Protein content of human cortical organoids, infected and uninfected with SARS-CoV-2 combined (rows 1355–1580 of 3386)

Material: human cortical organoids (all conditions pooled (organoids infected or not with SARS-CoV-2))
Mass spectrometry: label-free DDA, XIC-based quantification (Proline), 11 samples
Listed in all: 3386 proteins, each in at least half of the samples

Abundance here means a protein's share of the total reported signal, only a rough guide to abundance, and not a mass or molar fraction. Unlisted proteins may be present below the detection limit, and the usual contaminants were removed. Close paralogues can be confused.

ZCCHC3; 100 ppm
RPS20; 99 ppm
PPP1CC; 99 ppm
THRAP3; 99 ppm
EMC1; 99 ppm
SNRPA1; 99 ppm
TPP2; 99 ppm
AP3B2; 99 ppm
RPRD1B; 99 ppm
GPX1; 98 ppm
STX12; 98 ppm
CTSB; 98 ppm
CLASP2; 98 ppm
RANBP3; 98 ppm
VPS4A; 98 ppm
RFC2; 98 ppm
NUP107; 98 ppm
PIP4K2B; 97 ppm
ATP2B4; 97 ppm
DDX42; 97 ppm
TRMT10C; 97 ppm
NAPRT; 96 ppm
CADPS; 96 ppm
AMPD2; 96 ppm
MYH6; 96 ppm
CYP51A1; 96 ppm
RNMT; 96 ppm
LYPLA2; 96 ppm
SMARCD1; 96 ppm
PDE12; 96 ppm
PPP3CB; 96 ppm
SDCBP; 96 ppm
OSBPL8; 96 ppm
PMVK; 96 ppm
WDR77; 95 ppm
NIT1; 95 ppm
KPNA2; 95 ppm
ISOC1; 95 ppm
ELAVL2; 95 ppm
SRI; 95 ppm
ACACA; 94 ppm
NANS; 94 ppm
BCLAF1; 94 ppm
SDSL; 94 ppm
CDH2; 93 ppm
COTL1; 93 ppm
PPID; 93 ppm
TMX4; 93 ppm
CRTAP; 93 ppm
SLC7A5; 93 ppm
SGSH; 93 ppm
PCYOX1L; 93 ppm
DPY19L1; 93 ppm
SCP2; 92 ppm
SYN1; 92 ppm
PPCS; 91 ppm
FAF1; 91 ppm
KTN1; 91 ppm
IDI1; 91 ppm
LCMT1; 91 ppm
HAGH; 91 ppm
NDRG3; 91 ppm
DDX18; 91 ppm
HEXA; 91 ppm
RAB1B; 91 ppm
DLGAP4; 91 ppm
RAB18; 90 ppm
CARHSP1; 90 ppm
THYN1; 90 ppm
MYO1B; 90 ppm
ACBD3; 90 ppm
DPP7; 90 ppm
COPZ1; 90 ppm
RBPJ; 90 ppm
GK; 90 ppm
ACSL1; 89 ppm
GPSM1; 89 ppm
ACTR1B; 89 ppm
POLDIP3; 89 ppm
EDIL3; 89 ppm
NAXE; 89 ppm
NME2; 89 ppm
VPS51; 89 ppm
GATM; 88 ppm
NDRG1; 88 ppm
BTBD17; 88 ppm
HTRA1; 88 ppm
CBR1; 88 ppm
COPE; 88 ppm
SNRPE; 88 ppm
SCRIB; 88 ppm
PPIL1; 87 ppm
TPD52L2; 87 ppm
HSP90AB4P; 87 ppm
DNAJC9; 87 ppm
MYL12B; 87 ppm
FN3K; 87 ppm
TCEA1; 87 ppm
WDFY1; 87 ppm
FN3KRP; 87 ppm
WDR5; 87 ppm
WDR37; 87 ppm
PLRG1; 86 ppm
ABR; 86 ppm
MAP6; 86 ppm
CHORDC1; 86 ppm
NUP54; 86 ppm
MAP1S; 86 ppm
SEL1L; 86 ppm
HEXB; 86 ppm
DNM1; 86 ppm
SAMHD1; 86 ppm
EML4; 85 ppm
SMARCC2; 85 ppm
CPSF3; 85 ppm
USP10; 85 ppm
CSTB; 85 ppm
PDCD4; 85 ppm
IDH3B; 85 ppm
GPX4; 85 ppm
GSPT1; 85 ppm
CBX1; 84 ppm
NUCB2; 84 ppm
COASY; 84 ppm
CLINT1; 84 ppm
PON2; 84 ppm
LZTFL1; 84 ppm
HSPA13; 84 ppm
RAB3GAP2; 84 ppm
PPAT; 84 ppm
UBXN7; 84 ppm
TM7SF2; 84 ppm
RFC5; 84 ppm
NDUFS8; 84 ppm
EXOC7; 83 ppm
DHRS7; 83 ppm
ZFR; 83 ppm
IRF2BPL; 82 ppm
SEH1L; 82 ppm
FNBP1L; 82 ppm
DCPS; 82 ppm
RHOT1; 82 ppm
ESYT1; 82 ppm
GUK1; 82 ppm
MVK; 81 ppm
WLS; 81 ppm
PPM1B; 81 ppm
PITHD1; 81 ppm
DCTN3; 81 ppm
EXOC3; 81 ppm
QPRT; 81 ppm
PPM1A; 81 ppm
MTX2; 80 ppm
GLMN; 80 ppm
NIF3L1; 80 ppm
TCERG1; 80 ppm
AGAP3; 80 ppm
EIF5B; 80 ppm
SRR; 80 ppm
AHCYL1; 80 ppm
UBA5; 80 ppm
SMARCE1; 80 ppm
EIF6; 79 ppm
SRPRB; 79 ppm
NIT2; 79 ppm
UQCRFS1; 79 ppm
HMOX2; 79 ppm
GGCT; 79 ppm
VPS4B; 79 ppm
TP53I3; 79 ppm
HDGFL2; 79 ppm
ACTN2; 78 ppm
NUDT3; 78 ppm
KIF21A; 78 ppm
EIF2B4; 78 ppm
TMED7; 78 ppm
STX1B; 78 ppm, seen in 10 of 11
PTGR2; 78 ppm
ABRAXAS2; 78 ppm
TRA2A; 78 ppm
NXF1; 78 ppm
WRNIP1; 77 ppm
PNN; 77 ppm
SEC16A; 77 ppm
AKT1; 77 ppm
MRE11; 77 ppm
MAPK10; 77 ppm
SLC1A2; 76 ppm
NUBP2; 76 ppm
HBS1L; 76 ppm
SLC16A1; 76 ppm
THUMPD1; 76 ppm
PDCD6; 76 ppm
ADD3; 75 ppm
YKT6; 75 ppm
PLTP; 75 ppm, seen in 10 of 11
PLPBP; 75 ppm
PMPCB; 75 ppm
BCL2L13; 75 ppm
TAGLN2; 74 ppm
TPM4; 74 ppm
TAF15; 74 ppm
EXOC6B; 74 ppm
CEP170; 74 ppm
CDC73; 74 ppm
ATP6AP1; 74 ppm
PGRMC2; 74 ppm
H6PD; 74 ppm
NARS2; 74 ppm
ELP3; 74 ppm
CARS2; 74 ppm
RBM4; 73 ppm
HSPA12A; 73 ppm
MYL6; 73 ppm
HDHD5; 73 ppm
STAM; 73 ppm
UBE2N; 73 ppm
VWA5A; 73 ppm
DNM3; 73 ppm
EEF1E1; 72 ppm
CDK5; 72 ppm
EIF2A; 72 ppm
PYCR2; 72 ppm
NCOA5; 72 ppm
ABCB6; 71 ppm
EIF2B3; 71 ppm